**QKI KH domain-containing RNA-binding protein QKI, Gallus gallus**

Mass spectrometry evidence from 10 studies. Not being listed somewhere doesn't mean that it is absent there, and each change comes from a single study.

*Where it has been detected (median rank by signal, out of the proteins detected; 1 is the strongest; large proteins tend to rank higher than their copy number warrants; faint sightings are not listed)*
chondrogenic micromass culture	rank 660 of 5900 (1 study)
brain	rank 1300 of 6300 (1 study)
midbrain	rank 1500 of 5800 (1 study)
DF-1 cells (Gallus gallus with Infectious bursal disease virus)	rank 1200 of 2900 (1 study)
DF-1 cells	rank 1300 of 2800 (1 study)
DT40 cells	rank 1900 of 5100 (2 studies, 1900 to 2000)
liver	rank 1600 of 3300 (2 studies, 740 to 2400)
bursa of Fabricius (Gallus gallus with Reticuloendotheliosis virus)	rank 3600 of 5600 (1 study)

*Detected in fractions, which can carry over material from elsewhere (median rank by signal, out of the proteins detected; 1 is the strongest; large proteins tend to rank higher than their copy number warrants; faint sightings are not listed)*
DT40 cells, chromatin	rank 670 of 4200 (1 study)

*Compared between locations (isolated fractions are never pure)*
Gallus gallus embryo cells; migrasomes (trypsin) vs cell body: 1.4x lower (n=2)